**Rhizobium favelukesii pstS, Phosphate-binding protein pstS PBP**

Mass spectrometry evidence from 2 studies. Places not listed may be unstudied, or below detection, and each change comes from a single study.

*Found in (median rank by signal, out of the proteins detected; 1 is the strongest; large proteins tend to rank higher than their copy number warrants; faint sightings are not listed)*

  cultured cells — rank 200 of 3300 (1 study)

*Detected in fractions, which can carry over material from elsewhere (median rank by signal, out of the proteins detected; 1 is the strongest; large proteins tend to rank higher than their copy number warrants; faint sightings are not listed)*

  cultured cells, culture medium — rank 20 of 1000 (1 study)
  cultured cells, cytosol — rank 170 of 1800 (1 study)